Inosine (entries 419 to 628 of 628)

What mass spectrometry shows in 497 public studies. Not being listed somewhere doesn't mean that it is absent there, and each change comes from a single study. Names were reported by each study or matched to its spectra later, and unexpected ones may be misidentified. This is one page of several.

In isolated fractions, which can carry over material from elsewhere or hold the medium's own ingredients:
- mesenchymal stem cells, cytosol (Mus musculus) — 1 study
- mesenchymal stem cells, mitochondria (Mus musculus) — 1 study
- cultured cells, mRNA-enriched RNA (Thermococcus sp. AM4) — 1 study
- cultured cells, culture medium (Turicimonas muris) — 1 study
- cultured cells, culture medium (Veillonella parvula) — 1 study
- reactor water, culture medium (microbial community) — 1 study

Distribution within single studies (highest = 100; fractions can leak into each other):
- Mus musculus: kidney 100, heart 61, liver 34, lung 12
- Mus musculus: heart interstitial fluid interstitial fluid 100, liver interstitial fluid interstitial fluid 50, kidney interstitial fluid interstitial fluid 43, lung interstitial fluid interstitial fluid 6

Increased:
- human A375 melanoma cells; vemurafenib-resistant vs parental: 18× (n=4)
- human AsPC-1 pancreatic cancer cells; gemcitabine (50 µM, 72 h) vs DMSO, both with 40 µM ATP: 2.1× (n=5)
- blood plasma of adult male C57BL/10 wild-type and mdx mice; mdx vs wild type, both after scruff stress: 4.2× (n=8)
- blood plasma of adult male C57BL/10 wild-type and mdx mice; scruff stress vs no stress in mdx: 2.3× (n=8)
- serum of adult male Swiss Webster mice; conventional microbiota vs germ-free: 9.6× (n=3)
- serum of adult humans with gallstone disease vs serum of adult humans; gallstone disease with Liver-Gallbladder Damp-Heat syndrome vs healthy: 2.1× (n=28)
- bone marrow-derived macrophages from mice; LPS + IFN-gamma (18 h) vs untreated, in wild-type cells: 4× (n=4)
- bone marrow-derived macrophages from mice; LPS + IFN-gamma (18 h) vs untreated, in Hif1a knockout cells: 8.1× (n=4)
- bone marrow-derived macrophages from mice, cultured with L929-conditioned medium; LPS priming and ATP stimulation vs untreated: 47× (n=4)
- culture medium of human Caco-2 cells; 200 nM Bxa protein vs buffer control: 5.8× (n=3)
- in vitro differentiated CD4+ T cells from wild-type C57BL/6 mice; Th17 conditions vs no added cytokines, wild type: 110× (n=3)
- cecal contents of 129S1/SvImJ mice; vancomycin vs placebo, both on high-fat diet: 2.2× (n=4)
- cecal contents of C57BL/6J mice; vancomycin vs placebo, both on high-fat diet: 4× (n=4)
- cecal contents of adult male Swiss Webster mice; conventional microbiota vs germ-free: 220× (n=3)
- colon of mice; 9 Gy irradiation vs not irradiated, both after saline infusion: 4.6× (n=4)
- colon of mice; 11 Gy irradiation vs not irradiated, both after saline infusion: 6.3× (n=4)
- intracellular metabolites of Sinorhizobium meliloti Rm2011 cells grown in M9 minimal medium with sucrose; pSymB deletion vs wild type: 2.1× (n=5)
- intracellular metabolites of Sinorhizobium meliloti Rm2011 cells grown in M9 minimal medium with sucrose; pSymA and pSymB double deletion vs wild type: 3.1× (n=5)
- cells of Staphylococcus aureus hVISA strain MM66; VISA mutant 2 vs parent strain MM66: quantified only in VISA2 (n=3)
- cells of Staphylococcus aureus hVISA strain MM66; VISA mutant 3 vs parent strain MM66: quantified only in VISA3 (n=3)
- Saccharomyces cerevisiae cells grown in YPAD medium; concanamycin A vs DMSO, wild-type: 1.6× (n=4)
- Saccharomyces cerevisiae cells grown in YPAD medium; rapamycin vs DMSO, wild-type: 19× (n=4)
- Saccharomyces cerevisiae cells grown in YPAD medium; rapamycin vs DMSO, gem1 knockout: 13× (n=4)
- Saccharomyces cerevisiae cells grown in synthetic complete medium; histone H3 H113N mutant vs wild type: 2.8× (n=5)
- culture supernatant of Eggerthella lenta in defined EDM1 medium; DSM 2243 culture vs uninoculated medium, both with 0 mM acetate at 50 h: quantified only in DSM 2243 0 mM (n=3)
- culture supernatant of Eggerthella lenta in defined EDM1 medium; AB8n2 culture vs uninoculated medium, both with 0 mM acetate at 50 h: quantified only in AB8n2 0 mM (n=3)
- culture supernatant of Eggerthella lenta in defined EDM1 medium; DSM 2243 culture vs uninoculated medium, both with 10 mM acetate at 50 h: quantified only in DSM 2243 10 mM (n=3)
- culture supernatant of Eggerthella lenta in defined EDM1 medium; AB8n2 culture vs uninoculated medium, both with 10 mM acetate at 50 h: quantified only in AB8n2 10 mM (n=3); this study has 2 more such comparisons
- met6 knockout Saccharomyces cerevisiae CEN.PK cells; 4 h methionine removal vs 0 h (methionine-supplemented): 31× (n=3)
- met6 knockout Saccharomyces cerevisiae CEN.PK cells; 15 h methionine removal vs 0 h (methionine-supplemented): 43× (n=3)
- anaerobic liquid cultures of Eggerthella lenta (cells and medium); 48 h vs 6 h of growth in BHI-R medium: 2.5× (n=3)
- anaerobic liquid cultures of Eggerthella lenta (cells and medium); 48 h vs 6 h of growth in CHG-R medium: 1.9× (n=3)
- anaerobic liquid cultures of Eggerthella lenta (cells and medium); 48 h vs 6 h of growth in Gifu-R medium: 4.4× (n=3)
- anaerobic liquid cultures of Eggerthella lenta (cells and medium); 48 h vs 6 h of growth in Mega-R medium: 3.9× (n=3)
- anaerobic liquid cultures of Fusobacterium nucleatum (cells and medium); 48 h vs 6 h of growth in Gifu medium: 1.5× (n=3)
- Salmonella enterica cells grown in MOPS-glucose minimal medium; 400 µM H2O2 (30 min) vs untreated: 2.1× (n=5)
- complete vascular smooth muscle cell growth medium vs complete vascular smooth muscle cell growth medium, not exposed to cells; medium conditioned 24 h by pulmonary artery smooth muscle cells vs fresh growth medium: 2.4× (n=3)
- feces of healthy adult domestic shorthair cats; clindamycin with placebo (days 26-28) vs baseline: 4.7× (n=8)
- feces of healthy adult domestic shorthair research cats; clindamycin with placebo (end of 21-day treatment) vs baseline: 9.4× (n=4)
- feces of adult male Swiss Webster mice; conventional microbiota vs germ-free: 62× (n=3)
- stool of people with primary Clostridioides difficile infection; week 4 vs week 1 after diagnosis: 2.2× (n=36)
- flag leaves of stay-green bread wheat genotype; high temperature vs control temperature, 10 days: 1.9× (n=6)
- gastrocnemius muscle of 11-week-old male C57BL/6J mice; 7 days hindlimb immobilization vs control: 1.7× (n=4)
- gastrocnemius muscle of 4-month-old male FoxO1,3,4flox/flox mice; 11-day hindlimb immobilization vs control: 1.8× (n=4)
- human HT1080 cells; ML162 (10 µM, 2 h) vs DMSO: 6× (n=3)
- human HT1080 cells; ML210 (10 µM, 2 h) vs DMSO: 3.4× (n=3)
- human HT1080 cells; RSL3 (10 µM, 2 h) vs DMSO: 4.9× (n=3)
- culture medium of human HT-29 cells; 200 nM Bxa protein vs buffer control: 9.4× (n=3)
- human HTR-8/SVneo trophoblast cells; DCVC (6 h) vs untreated: 15× (n=5)
- human HTR-8/SVneo trophoblast cells; DCVC (12 h) vs untreated: 2.9× (n=5)
- trophozoite-stage Plasmodium falciparum-infected human red blood cells; atovaquone (10x IC50, 2.5 h) vs untreated, drug-sensitive D6 strain: 1.6× (n=3)
- rat INS-1 832/13 insulinoma cells cultured in medium without β-mercaptoethanol; buthionine sulfoximine (250 µM, 24 h) vs untreated, both in medium without β-mercaptoethanol: 1.6× (n=5)
- intestinal epithelial cells from the proximal small intestine of adult Dars2 fl/fl mice; Dars2 knockout vs control, both Dars2 fl/fl mice given tamoxifen: 3.9× (n=8)
- human JHOC5 ovarian cancer cells with doxycycline-inducible FDX2 knockout; FDX2 loss (doxycycline withdrawal for 5 days) vs FDX2 expressed (with doxycycline): 2.5× (n=4)
- human Kuramochi ovarian cancer cells adapted to 320 uM olaparib vs human Kuramochi ovarian cancer cells, drug-naive parental; olaparib-resistant (T320) vs drug-naive parental, both off drug: 4.9× (n=3)
- liver of adult male C57BL/6 mice; high-fat diet vs chow diet: 1.5× (n=4)
- liver of adult mice; 11 Gy irradiation vs no irradiation, both after saline infusion: 1.9× (n=4)
- liver of adult mice; intermittent fasting vs ad libitum feeding, in Klb knockout mice: 1.9× (n=4)
- liver of adult mice with AAV-mediated hepatocyte Cox10 deletion or floxed controls; Cox10 knockout vs Cox10 floxed control: 1.5× (n=5)
- liver of adult male and female C57BL/6J mice; high-fat diet vs normal chow diet: 1.6× (n=39)
- microdissected lung airways of adult male BALB/c mice; ozone vs filtered air, saline-sensitized: 1.5× (n=8)
- human MDA-MB-468 breast cancer cells; homocysteine medium (2 h) vs methionine medium: 2× (n=4)
- mouse erythroleukemia (MEL) cells; AICAR (500 nM) vs vehicle, both in 2000 nM folic acid: 9.7× (n=3)
- mouse erythroleukemia (MEL) cells; GF109203X vs vehicle, both at 100 nM folic acid: 18× (n=4)
- mitochondrial fraction of mouse bone marrow mesenchymal stem cells, cultured; hypoxia vs normoxia: 3.4× (n=4)
- neutrophils isolated from human blood; severe vs mild COVID-19: 1.7× (n=26)
- LPS-primed murine peritoneal macrophages sorted by flow cytometry; engulfing apoptotic cells vs unexposed: 3.8× (n=3)
- donated human platelet concentrates in plasma; 4 °C with agitation vs 22 °C with agitation, day 2 of storage: 1.5× (n=8)
- donated human platelet concentrates in plasma; 4 °C with agitation vs 22 °C with agitation, day 7 of storage: 1.9× (n=8)
- donated human platelet concentrates in plasma; 4 °C with agitation vs 22 °C with agitation, day 14 of storage: 2.9× (n=8)
- donated human platelet concentrates in plasma; 4 °C without agitation vs 22 °C with agitation, day 2 of storage: 1.6× (n=8); this study has 2 more such comparisons
- differentiated mouse podocyte cell line cells; Tug1 knockdown vs pLKO control: 4.6× (n=3)
- human A+ erythrocyte cultures (pellets); Babesia divergens infection vs uninfected: 1.6× (n=5)
- extramitochondrial buffer of isolated skeletal muscle mitochondria from C57BL/6J mice; rotenone and malonate added to 9 uM palmitate vs 9 uM palmitate alone, both at 20 min: 3.2× (n=5)
- spleen of mice; 10 Gy irradiation vs not irradiated, both iron-infused: 1.6× (n=5)
- spleen of mice; 11 Gy irradiation vs not irradiated, both iron-infused: 1.9× (n=5)
- Toxoplasma gondii tachyzoites grown in human myotube cultures and filter-purified; sodium fluoroacetate (500 µM, 3 d) vs solvent control: 2.8× (n=3)
- human U2OS osteosarcoma cells with AP20187-dimerizable PERK; AP20187 30 min vs vehicle, wild-type ATF4: 1.7× (n=3)
- human U2OS osteosarcoma cells with AP20187-dimerizable PERK; AP20187 4 h vs vehicle, wild-type ATF4: 1.6× (n=3)
- human U2OS osteosarcoma cells with AP20187-dimerizable PERK; AP20187 8 h vs vehicle, wild-type ATF4: 1.5× (n=3)
- human U2OS osteosarcoma cells with AP20187-dimerizable PERK; AP20187 24 h vs vehicle, wild-type ATF4: 1.6× (n=3)
- human U2OS osteosarcoma cells with AP20187-dimerizable PERK; AP20187 24 h vs vehicle, ATF4 knockout: 1.8× (n=3)
- urine of patients with lung cancer; last week before death vs more than 12 weeks before death: 1.7× (n=26)
- whole Caenorhabditis elegans worms; fasting for 4 hours vs fed ad libitum: 4.4× (n=3)

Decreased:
- human A375 melanoma cells; ranolazine vs no ranolazine in vemurafenib-resistant cells: 7.9× (n=4)
- human A549 lung cancer cells with doxycycline-inducible NRF2 shRNA and shRNA-resistant full-length NRF2; doxycycline (endogenous NRF2 knockdown, full-length NRF2 rescue) vs no doxycycline: 2.6× (n=4)
- biofilms of Escherichia coli grown for 72 h in CFA medium; 0.15% MgSO4 vs 0.01% MgSO4: 15× (n=5)
- biofilms of Escherichia coli grown for 72 h in CFA medium; 0.25% MgSO4 vs 0.01% MgSO4: 13× (n=5)
- biofilms of Escherichia coli grown for 72 h in CFA medium; 0.50% MgSO4 vs 0.01% MgSO4: 5× (n=5)
- blood plasma of C57BL/6 mice; aged vs young: quantified only in young (n=5)
- plasma of adult male Sprague-Dawley rats; albiflorin vs saline, in chronically stressed rats: 2× (n=8)
- serum of patients with advanced renal cell carcinoma; everolimus week 4 vs baseline: 2.3× (n=58)
- serum of 15-month-old male mice; 16 h fast vs fed, SIRT6 overexpression: 2.9× (n=6)
- serum of 15-month-old male mice; 4 h fast vs fed, SIRT6 overexpression: 3.3× (n=6)
- serum of adult mice; chronic 1% CCl4 vs olive oil control: 5.9× (n=6)
- serum of adult mice; chronic 5% CCl4 vs olive oil control: 11× (n=6)
- serum of adult mice; chronic 10% CCl4 vs olive oil control: 5.2× (n=6)
- serum of adult mice; acute 1% CCl4 (single dose) vs olive oil control: 12× (n=6)
- serum of adult mice; acute 5% CCl4 (single dose) vs olive oil control: 14× (n=6)
- bone marrow-derived macrophages from mice, cultured with L929-conditioned medium; JX06 vs no JX06, both LPS-primed and ATP-stimulated: 1.5× (n=4)
- bone marrow-derived macrophages from WT mice; heat-killed E. coli (18 h) vs untreated: 3× (n=6)
- bone marrow-derived macrophages from mice; killed Citrobacter rodentium (4 h) vs untreated: 1.9× (n=4)
- bone marrow-derived macrophages from mice; killed Pseudomonas aeruginosa (4 h) vs untreated: 1.9× (n=4)
- bronchoalveolar lavage fluid of adult male C57BL/6 mice; bleomycin (1 week) vs saline: 2.3× (n=6)
- bronchoalveolar lavage fluid of adult male C57BL/6 mice; bleomycin (4 weeks) vs saline: 2.4× (n=6)
- human BT-474 breast cancer cells (intracellular metabolites); 5 uM Fasnall vs untreated: 1.9× (n=3)
- human BT-474 breast cancer cells (intracellular metabolites); 40 uM Fasnall vs untreated: 2.7× (n=3)
- human BT-474 breast cancer cells (intracellular metabolites); 5 mM dimethylmalonate vs untreated: 1.5× (n=3)
- activated CD8+ T cells from mouse spleen and lymph nodes, cultured in vitro; GOT1 knockout vs wild type, in serine-replete medium: 2× (n=3)
- activated CD8+ T cells from mouse spleen and lymph nodes, cultured in vitro; GOT1 knockout vs wild type, in serine-free medium: 1.8× (n=3)
- cecal contents of adult C57BL/6 mice; streptomycin treatment vs untreated: 4.2× (n=4)
- cecal contents of 129S1/SvImJ mice; high-fat diet (placebo water) vs chow diet: 2.4× (n=4)
- cecal contents of C57BL/6J mice; high-fat diet (placebo water) vs chow diet: 4.4× (n=3)
- cecal contents of 129S1/SvImJ mice; metronidazole vs placebo, both on high-fat diet: 2.4× (n=4)
- cecal contents of adult male Swiss Webster mice; Citrobacter portucalensis mono-colonization vs germ-free: 2.3× (n=8)
- cecal contents of adult male Swiss Webster mice; Clostridium sporogenes mono-colonization vs germ-free: 1.8× (n=4)
- luminal contents of the cecum of C57BL/6 mice; amoxicillin vs vehicle: 4.9× (n=6)
- cecal contents of germ-free BALB/c mice; fiber-rich vs fiber-free diet, both germ-free: 1.9× (n=4)
- cecum tissue of 8-week-old female C57BL/6J mice; ampicillin vs vehicle, both with mock gavage: 2.1× (n=5)
- cecum of male C57BL/6J mice; high-fat high-sucrose (western) diet vs chow diet: 4.1× (n=3)
- cerebellum of male and female C57BL/6NCrl mice; 16 weeks vs 3 weeks old: 2× (n=16)
- cerebral cortex of male and female C57BL/6NCrl mice; 16 weeks vs 3 weeks old: 1.5× (n=16)
- colon tissue of adult Acod1-/- C57BL/6 mice; Citrobacter rodentium infection vs untreated, in Acod1-/- mice: 14× (n=5)
- colon tissue of adult Acod1-/- C57BL/6 mice vs colon tissue of adult wild-type C57BL/6 mice; Acod1 knockout vs wild type, both infected with Citrobacter rodentium: 4.2× (n=5)
- Saccharomyces cerevisiae cells grown in SD medium with leucine; concanamycin A vs DMSO, wild-type: 3.9× (n=3)
- Saccharomyces cerevisiae cells grown in SD medium with leucine; concanamycin A vs DMSO, vps27 knockout: 8.7× (n=4)
- Staphylococcus aureus UAMS-1 cells grown in TSB with 14 mM glucose; codY mutant vs wild type, 6 h: 8.5× (n=3)
- culture supernatant of Clostridium innocuum grown anaerobically in modified BHI broth vs uninoculated modified BHI broth processed like culture supernatants; Clostridium innocuum culture vs uninoculated medium: 6500× (n=4)
- culture supernatant of Lactobacillus reuteri grown anaerobically in modified BHI broth vs uninoculated modified BHI broth processed like culture supernatants; Limosilactobacillus reuteri culture vs uninoculated medium: 6700× (n=4)
- culture supernatant of Enterococcus faecalis grown anaerobically in modified BHI broth vs uninoculated modified BHI broth processed like culture supernatants; Enterococcus faecalis culture vs uninoculated medium: 120× (n=4)
- culture supernatant of Bifidobacterium animalis grown anaerobically in modified BHI broth vs uninoculated modified BHI broth processed like culture supernatants; Bifidobacterium animalis culture vs uninoculated medium: 7900× (n=4); this study has 2 more such comparisons
- SAM1 SAM2 double-knockout Saccharomyces cerevisiae cells (CEN.PK); 2 h after SAM withdrawal vs 0 h: 16× (n=3)
- SAM1 SAM2 double-knockout Saccharomyces cerevisiae cells (CEN.PK); 4 h after SAM withdrawal vs 0 h: 5× (n=3)
- SAM1 SAM2 double-knockout Saccharomyces cerevisiae cells (CEN.PK); 6 h after SAM withdrawal vs 0 h: 2.9× (n=3)
- SAM1 SAM2 double-knockout Saccharomyces cerevisiae cells (CEN.PK); 15 h after SAM withdrawal vs 0 h: 2.9× (n=3)
- Tumor Interstitial Fluid Medium (TIFM) for culturing mouse pancreatic ductal adenocarcinoma cells; spent medium after 24 h with cells vs unspent medium, in TIFM: 1.9× (n=6)
- whole zebrafish embryos at 48 h post-fertilization; 5 nM rotenone vs vehicle (DMSO): 2.6× (n=3)
- feces of germ-free C57BL/6 mice; Bacteroides acidifaciens colonization vs germ-free: 2.7× (n=4)
- feces of germ-free C57BL/6 mice; Escherichia coli colonization vs germ-free: 6.7× (n=3)
- feces of adult male Swiss Webster mice; Bacteroides thetaiotaomicron mono-colonization vs germ-free: 2× (n=4)
- feces of adult male Swiss Webster mice; Clostridium sporogenes mono-colonization vs germ-free: 2.9× (n=4)
- feces of adult male Swiss Webster mice; Citrobacter portucalensis mono-colonization vs germ-free: 2.5× (n=8)
- feces of mice; iron dextran infusion vs saline infusion: 2.1× (n=27)
- feces of mice; acute 5% CCl4 (single dose) vs olive oil control: 1.7× (n=6)
- feces of infants and young children; age 2 months vs birth: 13× (n=40)
- feces of infants and young children; age 6 months vs birth: 16× (n=40)
- feces of adult C57BL/6 mice; Altered Schaedler Flora colonization vs germ-free: 61× (n=7)
- feces of adult C57BL/6 mice; specific-pathogen-free microbiota vs germ-free: 1.7× (n=6)
- human HCT-116 colorectal cancer cells; MGB32 (24 h) vs untreated: 2.9× (n=4)
- human HCT-116 colorectal cancer cells, aqueous-phase metabolite extract; anoxia (0.1% O2) vs normoxia (21% O2): 2.2× (n=10)
- human HCT-116 colorectal cancer cells, aqueous-phase metabolite extract; anoxia (0.1% O2) vs hypoxia (2% O2): 1.8× (n=10)
- haemolymph of captive adult Cherax tenuimanus crayfish; males vs females, both before pairing: 3.4× (n=5)
- HY19636 mouse pancreatic ductal adenocarcinoma cells; DON vs untreated: 1.8× (n=3)
- HY19636 mouse pancreatic ductal adenocarcinoma cells; DRP-104 vs untreated: 2× (n=3)
- human K562 cells; 1000 nM methotrexate (24 h) vs vehicle: 5.7× (n=10)
- human K562 cells; 20 nM vs 2000 nM folic acid for 48 h: 5.3× (n=3)
- human K562 cells; 0 nM vs 2000 nM folic acid for 48 h: 3.3× (n=3)
- kidney of adult male C57BL/6 mice 21 days after unilateral renal surgery; ischemia-reperfusion injury vs sham: 2.4× (n=4)
- kidney of adult male C57BL/6 mice; ischemia-reperfusion injury vs sham: 7× (n=4)
- kidneys of newborn (P0) mice; prenatal rapamycin vs vehicle in Tsc1 knockout: 2× (n=5)
- whole wandering third-instar larvae of Drosophila melanogaster carrying daGAL4 driver only; low-nutrient diet vs standard diet, in control larvae: 2.5× (n=5)
- liver of adult male C57BL/6J mice; CDAHFD for 1 week vs standard chow diet: 5.5× (n=6)
- liver of adult male C57BL/6J mice; CDAHFD for 4 weeks vs standard chow diet: 6.7× (n=6)
- liver of adult male C57BL/6J mice; CDAHFD for 8 weeks vs standard chow diet: 4.9× (n=6)
- liver of adult male C57BL/6J mice; CDAHFD for 12 weeks vs standard chow diet: 6.6× (n=6)
- liver of pigs; Pseudomonas aeruginosa sepsis (18 h) vs saline infusion: 2.3× (n=9)
- liver of adult female BALB/c mice; 4T1 breast cancer (14 days) vs sham, in wild type: 1.6× (n=5)
- liver of adult male C57BL/6J mice; CSF1-Fc vs saline, both after 24 h fast: 2.1× (n=4)
- liver of adult male and female C57BL/6J mice; high-fat diet with 1.5% BHA vs high-fat diet alone: 5.1× (n=14)
- lung tissue of adult male C57BL/6J mice; ozone vs air, both on control water: 2.9× (n=8)
- human MDA-MB-231 breast cancer cells; p38 gamma knockdown vs scrambled control: 1.6× (n=10)
- human MDA-MB-231 breast cancer cells; radioresistant vs parental cells: 2.5× (n=5)
- human MDA-MB-468 breast cancer cells; homocysteine medium (24 h) vs methionine medium: 1.6× (n=4)
- human MDA-MB-468 breast cancer cells; homocysteine medium (48 h) vs methionine medium: 3.1× (n=4)
- mouse erythroleukemia (MEL) cells; SHIN1 (1.25 uM) vs vehicle, both in 2000 nM folic acid: 2.8× (n=3)
- mouse erythroleukemia (MEL) cells in culture; 100 nM folic acid for 2 days vs 2,000 nM folic acid: 1.9× (n=4)
- mouse erythroleukemia (MEL) cells in culture; 100 nM folic acid for 6 days vs 2,000 nM folic acid: 1.6× (n=3)
- mouse erythroleukemia (MEL) cells in culture; 100 nM folic acid for 8 days vs 2,000 nM folic acid: 1.5× (n=3)
- mouse erythroleukemia (MEL) cells; 100 nM vs 2000 nM folic acid, both with vehicle: 18× (n=4)
- mouse erythroleukemia (MEL) cells; GF109203X vs vehicle, both at 2000 nM folic acid: 1.6× (n=4)
- human monocyte-derived macrophages differentiated with M-CSF; Leishmania donovani infection (12 h) vs uninfected: 58× (n=7)
- human monocyte-derived macrophages differentiated with M-CSF; Leishmania donovani infection (36 h) vs uninfected: 13× (n=5)
- culture medium of Pfa1 mouse embryonic fibroblast cells; tamoxifen plus ferrostatin-1 vs tamoxifen alone (72 h): 2× (n=5)
- differentiated mouse podocyte cell line cells; Pgc1-alpha overexpression vs Tug1 knockdown alone: 1.9× (n=3)
- red blood cells of mice; 8 Gy irradiation vs not irradiated, after saline infusion: 4.6× (n=4)
- red blood cells of mice; 11 Gy irradiation vs not irradiated, after saline infusion: 4.1× (n=4)
- red blood cells of mice; 8 Gy irradiation vs not irradiated, after iron dextran infusion: 4.7× (n=5)
- red blood cells of mice; 11 Gy irradiation vs not irradiated, after iron dextran infusion: 10× (n=5)
- leukodepleted packed red blood cells from healthy adult donors in ACD-A/AS-3 additive solution, cold-stored; 42 days of cold storage vs 1 day: 2.9× (n=6)
- shoots of six-month-old potted Haloxylon salicornicum seedlings; rewatering for 15 days after drought vs well-watered control: 4.5× (n=4)
- spleen of aged C57BL/6 mice; Berkeley sickle cell disease model vs wild type: 2.3× (n=8)
- whole stage 41 Xenopus tropicalis tadpoles; human IMPDH2 S160del overexpression vs uninjected: 2.1× (n=5)
- whole stage 41 Xenopus tropicalis tadpoles; human IMPDH2 S160del vs wild-type human IMPDH2 overexpression: 1.8× (n=5)

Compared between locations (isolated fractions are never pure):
- intestinal contents of healthy adult dogs; ileum vs duodenum: 5.5× lower (n=6)
- Mus musculus interstitial fluid; kidney vs heart interstitial fluid: 2.8× lower (n=8)
- Mus musculus; liver vs kidney: 2× lower (n=3)
- Mus musculus; liver vs heart: 2.2× lower (n=8)
- Mus musculus interstitial fluid; liver vs heart interstitial fluid: 2.8× lower (n=8)
- Mus musculus; lung vs heart: 4.6× lower (n=7)
- Mus musculus interstitial fluid; lung vs heart interstitial fluid: 13× lower (n=8)
- tissue from tumour-bearing Pax7-CreER; p53 floxed; LSL-NrasG12D mice after 4-OHT induction and a 6 h fast; soft tissue sarcoma vs skeletal muscle: 1.8× higher (n=5)
- Mus musculus; tumor interstitial fluid vs plasma: 10× higher (n=14)